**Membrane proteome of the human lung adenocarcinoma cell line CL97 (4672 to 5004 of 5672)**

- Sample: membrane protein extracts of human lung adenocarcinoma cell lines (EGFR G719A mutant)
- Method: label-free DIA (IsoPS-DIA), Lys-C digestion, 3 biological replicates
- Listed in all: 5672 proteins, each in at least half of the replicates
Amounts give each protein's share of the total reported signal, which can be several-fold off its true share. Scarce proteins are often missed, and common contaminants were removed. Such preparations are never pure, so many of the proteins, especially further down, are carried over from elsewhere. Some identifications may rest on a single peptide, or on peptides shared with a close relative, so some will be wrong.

- GTF3C3 General transcription factor 3C polypeptide 3  7.6 ppm
- ZNF598 E3 ubiquitin-protein ligase ZNF598  7.6 ppm
- RPLP1 Large ribosomal subunit protein P1  7.6 ppm
- PRELID1 PRELI domain-containing protein 1, mitochondrial  7.6 ppm
- RIDA 2-iminobutanoate/2-iminopropanoate deaminase  7.6 ppm
- PHACTR4 Phosphatase and actin regulator 4  7.6 ppm
- TC2N Tandem C2 domains nuclear protein  7.6 ppm
- PTPRB Receptor-type tyrosine-protein phosphatase beta  7.6 ppm
- KIFC3 Kinesin-like protein KIFC3  7.5 ppm
- ATPSCKMT ATP synthase subunit C lysine N-methyltransferase  7.5 ppm
- PEG10 Retrotransposon-derived protein PEG10  7.5 ppm
- NUP214 Nuclear pore complex protein Nup214  7.5 ppm
- TBC1D12 TBC1 domain family member 12  7.5 ppm
- PRKCE Protein kinase C epsilon type  7.5 ppm
- SPPL2B Signal peptide peptidase-like 2B  7.5 ppm
- LDAH Lipid droplet-associated hydrolase  7.5 ppm
- ISG15 Ubiquitin-like protein ISG15  7.5 ppm
- GTF2H4 General transcription factor IIH subunit 4  7.5 ppm
- RAB15 Ras-related protein Rab-15  7.5 ppm
- CCDC6 Coiled-coil domain-containing protein 6  7.5 ppm
- VPS8 Vacuolar protein sorting-associated protein 8 homolog  7.5 ppm
- MRPS18C Small ribosomal subunit protein bS18m  7.4 ppm
- ADGRA3 Adhesion G protein-coupled receptor A3  7.4 ppm
- PPP4R3B Serine/threonine-protein phosphatase 4 regulatory subunit 3B  7.4 ppm
- GAL3ST1 Galactosylceramide sulfotransferase  7.4 ppm
- P4HA1 Prolyl 4-hydroxylase subunit alpha-1  7.4 ppm
- MT-ATP8 ATP synthase F(0) complex subunit 8  7.4 ppm
- IWS1 Protein IWS1 homolog  7.4 ppm
- RBM4B/RBM4 RNA-binding protein 4B  7.4 ppm
- KDM1A Lysine-specific histone demethylase 1A  7.4 ppm
- IL32 Interleukin-32  7.4 ppm
- DMAC2 Distal membrane-arm assembly complex protein 2  7.4 ppm
- PPM1L Protein phosphatase 1L  7.4 ppm
- NOB1 RNA-binding protein NOB1  7.4 ppm
- SLC25A35 Solute carrier family 25 member 35  7.4 ppm
- ZZEF1 Zinc finger ZZ-type and EF-hand domain-containing protein 1  7.4 ppm
- AASDHPPT L-aminoadipate-semialdehyde dehydrogenase-phosphopantetheinyl transferase  7.4 ppm
- GMCL1 Germ cell-less protein-like 1  7.4 ppm
- PRKD3/PRKD1/PRKD2 Serine/threonine-protein kinase D3  7.4 ppm
- TTC19 Tetratricopeptide repeat protein 19, mitochondrial  7.4 ppm
- REEP1 Receptor expression-enhancing protein 1  7.4 ppm
- ASL Argininosuccinate lyase  7.4 ppm
- ZFYVE21 Zinc finger FYVE domain-containing protein 21  7.3 ppm
- CEP78 Centrosomal protein of 78 kDa  7.3 ppm
- CDKN2AIP CDKN2A-interacting protein  7.3 ppm
- STOML1 Stomatin-like protein 1  7.3 ppm
- SIRPA Tyrosine-protein phosphatase non-receptor type substrate 1  7.3 ppm
- CTDSPL CTD small phosphatase-like protein  7.3 ppm
- PPIH Peptidyl-prolyl cis-trans isomerase H  7.3 ppm
- PPIL3 Peptidyl-prolyl cis-trans isomerase-like 3  7.3 ppm
- USP8 Ubiquitin carboxyl-terminal hydrolase 8  7.3 ppm
- FNBP1 Formin-binding protein 1  7.3 ppm
- ANO9 Anoctamin-9  7.3 ppm
- INTS1 Integrator complex subunit 1  7.3 ppm
- CACFD1 Calcium channel flower homolog  7.3 ppm
- PLEKHA7 Pleckstrin homology domain-containing family A member 7  7.3 ppm
- ARHGAP12 Rho GTPase-activating protein 12  7.3 ppm
- SMIM19 Small integral membrane protein 19  7.3 ppm
- B3GALT5 Beta-1,3-galactosyltransferase 5  7.2 ppm
- TIA1 Cytotoxic granule associated RNA binding protein TIA1  7.2 ppm
- GIT1 ARF GTPase-activating protein GIT1  7.2 ppm
- MPDZ Multiple PDZ domain protein  7.2 ppm
- GASK1B Golgi-associated kinase 1B  7.2 ppm
- PC Pyruvate carboxylase, mitochondrial  7.2 ppm
- FRMD3 FERM domain-containing protein 3  7.2 ppm
- EXT1 Exostosin-1  7.2 ppm
- NDUFAF6 NADH dehydrogenase (ubiquinone) complex I, assembly factor 6  7.2 ppm
- POMGNT2 Protein O-linked-mannose beta-1,4-N-acetylglucosaminyltransferase 2  7.2 ppm
- MED12 Mediator of RNA polymerase II transcription subunit 12  7.2 ppm
- UBLCP1 Ubiquitin-like domain-containing CTD phosphatase 1  7.2 ppm
- NDUFS6 NADH dehydrogenase [ubiquinone] iron-sulfur protein 6, mitochondrial  7.2 ppm
- LYST Lysosomal-trafficking regulator  7.2 ppm
- TRUB2 Pseudouridylate synthase TRUB2, mitochondrial  7.2 ppm
- RABIF Guanine nucleotide exchange factor MSS4  7.2 ppm
- SEC11C Signal peptidase complex catalytic subunit SEC11C  7.1 ppm
- USP19 Ubiquitin carboxyl-terminal hydrolase 19  7.1 ppm
- LARGE1 Xylosyl- and glucuronyltransferase LARGE1  7.1 ppm
- TMEM59 Transmembrane protein 59  7.1 ppm
- CHTF18 Chromosome transmission fidelity protein 18 homolog  7.1 ppm
- BTF3L4 Transcription factor BTF3 homolog 4  7.1 ppm
- ITPRID2 Protein ITPRID2  7.1 ppm
- UAP1L1 UDP-N-acetylhexosamine pyrophosphorylase-like protein 1  7.1 ppm
- MARF1 Meiosis regulator and mRNA stability factor 1  7.1 ppm
- PEX12 Peroxisome assembly protein 12  7.1 ppm
- UACA Uveal autoantigen with coiled-coil domains and ankyrin repeats  7.1 ppm
- LACTB2 Endoribonuclease LACTB2  7.1 ppm
- GNPTAB N-acetylglucosamine-1-phosphotransferase subunits alpha/beta  7.1 ppm
- RRP36 Ribosomal RNA processing protein 36 homolog  7.1 ppm
- LSM4 U6 snRNA-associated Sm-like protein LSm4  7.1 ppm
- MANEAL Glycoprotein endo-alpha-1,2-mannosidase-like protein  7 ppm
- KIAA0040 Uncharacterized protein KIAA0040  7 ppm
- CPS1 Carbamoyl-phosphate synthase [ammonia], mitochondrial  7 ppm
- RASL11A Ras-like protein family member 11A  7 ppm
- FHIP2A FHF complex subunit HOOK interacting protein 2A  7 ppm
- PSIP1 PC4 and SFRS1-interacting protein  7 ppm
- MPPE1 Metallophosphoesterase 1  7 ppm
- EXPH5 Exophilin-5  7 ppm
- UQCC4 Ubiquinol-cytochrome c reductase complex assembly factor 4  7 ppm
- COX15 Heme A synthase COX15  7 ppm
- PRR11 Proline-rich protein 11  7 ppm
- WDFY1 WD repeat and FYVE domain-containing protein 1  7 ppm
- HPF1 Histone PARylation factor 1  7 ppm
- MRPS21 Small ribosomal subunit protein bS21m  7 ppm
- NFATC2IP NFATC2-interacting protein  6.9 ppm
- NDUFA2 NADH dehydrogenase [ubiquinone] 1 alpha subcomplex subunit 2  6.9 ppm
- SSBP2/SSBP4/SSBP3 Single-stranded DNA-binding protein 2  6.9 ppm
- MRPS2 Small ribosomal subunit protein uS2m  6.9 ppm
- UBR7 Putative E3 ubiquitin-protein ligase UBR7  6.9 ppm
- CDC123 Translation initiation factor eIF2 assembly protein  6.9 ppm
- DGLUCY D-glutamate cyclase, mitochondrial  6.9 ppm
- SNTB1 Beta-1-syntrophin  6.9 ppm
- COG4 Conserved oligomeric Golgi complex subunit 4  6.9 ppm
- RPS6KA5 Ribosomal protein S6 kinase alpha-5  6.9 ppm
- GABRA5 Gamma-aminobutyric acid receptor subunit alpha-5  6.9 ppm
- FMC1 Protein FMC1 homolog  6.9 ppm
- EPG5 Ectopic P granules protein 5 homolog  6.9 ppm
- VANGL2 Vang-like protein 2  6.9 ppm
- GALE UDP-glucose 4-epimerase  6.9 ppm
- TMA16 Translation machinery-associated protein 16  6.9 ppm
- BRD9 Bromodomain-containing protein 9  6.9 ppm
- SRSF4 Serine/arginine-rich splicing factor 4  6.8 ppm
- KCNE4 Potassium voltage-gated channel subfamily E member 4  6.8 ppm
- GCAT 2-amino-3-ketobutyrate coenzyme A ligase, mitochondrial  6.8 ppm
- SPTBN2 Spectrin beta chain, non-erythrocytic 2  6.8 ppm
- NARS2 Asparaginyl-tRNA synthetase  6.8 ppm
- FAM133B/FAM133A Protein FAM133B  6.8 ppm
- SERINC5 Serine incorporator 5  6.8 ppm
- CIAPIN1 Anamorsin  6.8 ppm
- SERINC2 Serine incorporator 2  6.8 ppm
- KNSTRN Small kinetochore-associated protein  6.8 ppm
- MST1R Macrophage-stimulating protein receptor  6.8 ppm
- ADGRG1 Adhesion G-protein coupled receptor G1  6.8 ppm
- EPB41L4A Band 4.1-like protein 4A  6.8 ppm
- ARHGAP39 Rho GTPase-activating protein 39  6.8 ppm
- SRRM1 Serine/arginine repetitive matrix protein 1  6.8 ppm
- CLCN4 H(+)/Cl(-) exchange transporter 4  6.8 ppm
- PREP Prolyl endopeptidase  6.8 ppm
- WASHC5 WASH complex subunit 5  6.8 ppm
- TLCD3A TLC domain-containing protein 3A  6.8 ppm
- MTFMT Methionyl-tRNA formyltransferase, mitochondrial  6.8 ppm
- PNPLA4 Patatin-like phospholipase domain-containing protein 4  6.8 ppm
- STAM Signal transducing adapter molecule 1  6.7 ppm
- SLC5A10 Sodium/mannose cotransporter SLC5A10  6.7 ppm
- CRYZ Quinone oxidoreductase  6.7 ppm
- CMTR1 Cap-specific mRNA (nucleoside-2'-O-)-methyltransferase 1  6.7 ppm
- USP47 Ubiquitin carboxyl-terminal hydrolase 47  6.7 ppm
- SCFD2 Sec1 family domain-containing protein 2  6.7 ppm
- WASF2 Actin-binding protein WASF2  6.7 ppm
- PECR Peroxisomal trans-2-enoyl-CoA reductase  6.7 ppm
- PDCL3 Phosducin-like protein 3  6.7 ppm
- KCNK5 Potassium channel subfamily K member 5  6.7 ppm
- BFAR Bifunctional apoptosis regulator  6.7 ppm
- HOOK3 Protein Hook homolog 3  6.7 ppm
- MRPS24 Small ribosomal subunit protein uS3m  6.7 ppm
- CNTRL Centriolin  6.7 ppm
- SGSH N-sulphoglucosamine sulphohydrolase  6.7 ppm
- UBTF Nucleolar transcription factor 1  6.6 ppm
- CRYZL1 Quinone oxidoreductase-like protein 1  6.6 ppm
- SPRYD4 SPRY domain-containing protein 4  6.6 ppm
- UBR5 E3 ubiquitin-protein ligase UBR5  6.6 ppm
- ICA1 Islet cell autoantigen 1  6.6 ppm
- PPP1R16A Protein phosphatase 1 regulatory subunit 16A  6.6 ppm
- PPIP5K2 Inositol hexakisphosphate and diphosphoinositol-pentakisphosphate kinase 2  6.6 ppm
- ME2 NAD-dependent malic enzyme, mitochondrial  6.6 ppm
- SART3 Spliceosome associated factor 3, U4/U6 recycling protein  6.6 ppm
- SPAST Spastin  6.6 ppm
- IGFBP2 Insulin-like growth factor-binding protein 2  6.6 ppm
- C3 Complement C3  6.6 ppm
- ABHD18/MGAT5B Protein ABHD18  6.6 ppm
- BICD2 Protein bicaudal D homolog 2  6.6 ppm
- EXOSC8 Exosome complex component RRP43  6.6 ppm
- SBF1 Myotubularin-related protein 5  6.6 ppm
- ATP6V1F V-type proton ATPase subunit F  6.6 ppm
- PIGX GPI alpha-1,4-mannosyltransferase I, stabilizing subunit  6.5 ppm
- SULT1A1 Sulfotransferase 1A1  6.5 ppm
- MRPS12 Small ribosomal subunit protein uS12m  6.5 ppm
- MRPL34 Large ribosomal subunit protein bL34m  6.5 ppm
- FMNL1 Formin-like protein 1  6.5 ppm
- VAV2 Guanine nucleotide exchange factor VAV2  6.5 ppm
- NFKB2 Nuclear factor NF-kappa-B p100 subunit  6.5 ppm
- RIPK2 Receptor-interacting serine/threonine-protein kinase 2  6.5 ppm
- LIG1 DNA ligase 1  6.5 ppm
- TCTN2 Tectonic-2  6.4 ppm
- PGAM2/PGAM1 Phosphoglycerate mutase 2  6.4 ppm
- TNFRSF1A Tumor necrosis factor receptor superfamily member 1A  6.4 ppm
- DHX16 Pre-mRNA-splicing factor ATP-dependent RNA helicase DHX16  6.4 ppm
- UAP1 UDP-N-acetylhexosamine pyrophosphorylase  6.4 ppm
- CLDN4 Claudin-4  6.4 ppm
- HSPBP1 Hsp70-binding protein 1  6.4 ppm
- EMC9 ER membrane protein complex subunit 9  6.4 ppm
- DCAF8 DDB1- and CUL4-associated factor 8  6.4 ppm
- MTHFD2 Bifunctional methylenetetrahydrofolate dehydrogenase/cyclohydrolase, mitochondrial  6.4 ppm
- LAMA1 Laminin subunit alpha-1  6.4 ppm
- SERAC1 Protein SERAC1  6.4 ppm
- GABARAP Gamma-aminobutyric acid receptor-associated protein  6.4 ppm
- ADSS1 Adenylosuccinate synthetase isozyme 1  6.4 ppm
- NFU1 NFU1 iron-sulfur cluster scaffold homolog, mitochondrial  6.4 ppm
- ABCC6 ATP-binding cassette sub-family C member 6  6.4 ppm
- PSMG2 Proteasome assembly chaperone 2  6.4 ppm
- CROT Peroxisomal carnitine O-octanoyltransferase  6.3 ppm
- ARRDC1 Arrestin domain-containing protein 1  6.3 ppm
- CLCN6 H(+)/Cl(-) exchange transporter 6  6.3 ppm
- WRNIP1 ATPase WRNIP1  6.3 ppm
- SGCE Epsilon-sarcoglycan  6.3 ppm
- DOLK Dolichol kinase  6.3 ppm
- STK11IP Serine/threonine-protein kinase 11-interacting protein  6.3 ppm
- NCK1 SH2/SH3 adapter protein NCK1  6.3 ppm
- EXTL2 Exostosin-like 2  6.3 ppm
- SFSWAP Splicing factor, suppressor of white-apricot homolog  6.3 ppm
- YBEY Endoribonuclease YbeY  6.3 ppm
- GALNT18 Polypeptide N-acetylgalactosaminyltransferase 18  6.3 ppm
- COG3 Conserved oligomeric Golgi complex subunit 3  6.3 ppm
- POLE DNA polymerase epsilon catalytic subunit A  6.3 ppm
- MIX23 Protein MIX23  6.2 ppm
- REEP6 Receptor expression-enhancing protein 6  6.2 ppm
- STAT2 Signal transducer and activator of transcription 2  6.2 ppm
- PLAU Urokinase-type plasminogen activator  6.2 ppm
- FNTB Protein farnesyltransferase subunit beta  6.2 ppm
- NOTCH1 Neurogenic locus notch homolog protein 1  6.2 ppm
- STRN3 Striatin-3  6.2 ppm
- CDC45 Cell division control protein 45 homolog  6.2 ppm
- ABLIM1 Actin-binding LIM protein 1  6.2 ppm
- COPS7B COP9 signalosome complex subunit 7b  6.2 ppm
- DOCK1 Dedicator of cytokinesis protein 1  6.2 ppm
- FASTKD2 FAST kinase domain-containing protein 2, mitochondrial  6.2 ppm
- PDLIM1 PDZ and LIM domain protein 1  6.2 ppm
- CC2D1B Coiled-coil and C2 domain-containing protein 1B  6.2 ppm
- TMEM185B Transmembrane protein 185B  6.2 ppm
- LRP6 Low-density lipoprotein receptor-related protein 6  6.2 ppm
- ANAPC5 Anaphase-promoting complex subunit 5  6.1 ppm
- NIPBL Nipped-B-like protein  6.1 ppm
- PHPT1 14 kDa phosphohistidine phosphatase  6.1 ppm
- GABPA GA-binding protein alpha chain  6.1 ppm
- CRYBG1 Beta/gamma crystallin domain-containing protein 1  6.1 ppm
- PKP2 Plakophilin-2  6.1 ppm
- TSC1 Hamartin  6.1 ppm
- BYSL Bystin  6.1 ppm
- MFSD4B Sodium-dependent glucose transporter 1  6.1 ppm
- TMEM14A Transmembrane protein 14A  6.1 ppm
- FRYL Protein furry homolog-like  6.1 ppm
- BRD4 Bromodomain-containing protein 4  6.1 ppm
- TGFBR3 Transforming growth factor beta receptor type 3  6.1 ppm
- ASAP1 Arf-GAP with SH3 domain, ANK repeat and PH domain-containing protein 1  6.1 ppm
- TTI1 TELO2-interacting protein 1 homolog  6 ppm
- LIMK2 LIM domain kinase 2  6 ppm
- CHST10 Carbohydrate sulfotransferase 10  6 ppm
- TTC39C Tetratricopeptide repeat protein 39C  6 ppm
- MRPS18B Small ribosomal subunit protein mS40  6 ppm
- DCUN1D5 DCN1-like protein 5  6 ppm
- PIK3C3 Phosphatidylinositol 3-kinase catalytic subunit type 3  6 ppm
- HMGA2 High mobility group protein HMGI-C  6 ppm
- NCDN Neurochondrin  6 ppm
- ASCC1 Activating signal cointegrator 1 complex subunit 1  6 ppm
- PTPN14 Tyrosine-protein phosphatase non-receptor type 14  6 ppm
- ERLN Endoregulin  6 ppm
- CRYBG3 Very large A-kinase anchor protein  6 ppm
- RASGEF1A Ras-GEF domain-containing family member 1A  6 ppm
- MORC2 ATPase MORC2  6 ppm
- LRP10 Low-density lipoprotein receptor-related protein 10  6 ppm
- RNF170 E3 ubiquitin-protein ligase RNF170  6 ppm
- NID1 Nidogen-1  6 ppm
- PET117 Protein PET117 homolog, mitochondrial  6 ppm
- KPNA1 Importin subunit alpha-5  6 ppm
- CIP2A Protein CIP2A  6 ppm
- CETN2 Centrin-2  5.9 ppm
- CTBP2 C-terminal-binding protein 2  5.9 ppm
- CCDC50 Coiled-coil domain-containing protein 50  5.9 ppm
- SLC16A9 Monocarboxylate transporter 9  5.9 ppm
- TMEM242 Transmembrane protein 242  5.9 ppm
- COASY Bifunctional coenzyme A synthase  5.9 ppm
- BIRC6 Dual E2 ubiquitin-conjugating enzyme/E3 ubiquitin-protein ligase BIRC6  5.9 ppm
- YTHDF2 YTH domain-containing family protein 2  5.9 ppm
- METTL17 Ribosome assembly protein METTL17, mitochondrial  5.9 ppm
- ISOC1 Isochorismatase domain-containing protein 1  5.9 ppm
- ACOT2 Acyl-coenzyme A thioesterase 2, mitochondrial  5.9 ppm
- SCAF11 Protein SCAF11  5.9 ppm
- GTF3C4 General transcription factor 3C polypeptide 4  5.9 ppm
- FZD6 Frizzled-6  5.9 ppm
- WDR48 WD repeat-containing protein 48  5.9 ppm
- MCL1 Induced myeloid leukemia cell differentiation protein Mcl-1  5.9 ppm
- MTFP1 Mitochondrial fission process protein 1  5.9 ppm
- MYCBP2 E3 ubiquitin-protein ligase MYCBP2  5.9 ppm
- KIF11 Kinesin-like protein KIF11  5.8 ppm
- TRAPPC14 Trafficking protein particle complex subunit 14  5.8 ppm
- INTS15 Integrator complex subunit 15  5.8 ppm
- LMBRD1 Lysosomal cobalamin transport escort protein LMBD1  5.8 ppm
- ARHGEF5 Rho guanine nucleotide exchange factor 5  5.8 ppm
- SYNJ1 Synaptojanin-1  5.8 ppm
- BAZ2A Bromodomain adjacent to zinc finger domain protein 2A  5.8 ppm
- BTN3A3 Butyrophilin subfamily 3 member A3  5.8 ppm
- PSME4 Proteasome activator complex subunit 4  5.8 ppm
- TRIOBP TRIO and F-actin-binding protein  5.8 ppm
- NRK Nik-related protein kinase  5.8 ppm
- RGS9 Regulator of G-protein signaling 9  5.8 ppm
- KNOP1 Lysine-rich nucleolar protein 1  5.8 ppm
- KIF13B Kinesin-like protein KIF13B  5.7 ppm
- SEMA7A Semaphorin-7A  5.7 ppm
- HEATR3 HEAT repeat-containing protein 3  5.7 ppm
- TRAPPC10 Trafficking protein particle complex subunit 10  5.7 ppm
- TRIM26 Tripartite motif-containing protein 26  5.7 ppm
- RIGI Antiviral innate immune response receptor RIG-I  5.7 ppm
- PRXL2C Peroxiredoxin-like 2C  5.7 ppm
- RCC1 Regulator of chromosome condensation  5.7 ppm
- PXN Paxillin  5.7 ppm
- LRP4 Low-density lipoprotein receptor-related protein 4  5.7 ppm
- CHAF1B Chromatin assembly factor 1 subunit B  5.7 ppm
- RECK Reversion-inducing cysteine-rich protein with Kazal motifs  5.7 ppm
- TYK2 Non-receptor tyrosine-protein kinase TYK2  5.7 ppm
- COMMD8 COMM domain-containing protein 8  5.6 ppm
- FBXO11 F-box only protein 11  5.6 ppm
- TMEM132A Transmembrane protein 132A  5.6 ppm
- TDP1 Tyrosyl-DNA phosphodiesterase 1  5.6 ppm
- BCHE Cholinesterase  5.6 ppm
- TOM1 Target of Myb1 membrane trafficking protein  5.6 ppm
- GOT1 Aspartate aminotransferase, cytoplasmic  5.5 ppm
- TXN2 Thioredoxin, mitochondrial  5.5 ppm
- TRMT5 tRNA (guanine(37)-N(1))-methyltransferase  5.5 ppm
- KATNB1 Katanin p80 WD40 repeat-containing subunit B1  5.5 ppm
- REPIN1 DNA-binding protein REPIN1  5.5 ppm
- DHX38 Pre-mRNA-splicing factor ATP-dependent RNA helicase PRP16  5.5 ppm
- CNTNAP3 Contactin-associated protein-like 3  5.4 ppm
- DSTYK Dual serine/threonine and tyrosine protein kinase  5.4 ppm
- ZNF207 BUB3-interacting and GLEBS motif-containing protein ZNF207  5.4 ppm
- DDX19B ATP-dependent RNA helicase DDX19B  5.4 ppm
- PLEK2 Pleckstrin-2  5.4 ppm
- THNSL1 Threonine synthase-like 1  5.4 ppm
- MILR1 Allergin-1  5.4 ppm
- TADA1 Transcriptional adapter 1  5.4 ppm
- ARHGAP8 Rho GTPase-activating protein 8  5.4 ppm
- HINT1 Adenosine 5'-monophosphoramidase HINT1  5.4 ppm
- ANAPC1 Anaphase-promoting complex subunit 1  5.4 ppm
- ACSS2 Acetyl-coenzyme A synthetase, cytoplasmic  5.4 ppm
- TMEM185A Transmembrane protein 185A  5.4 ppm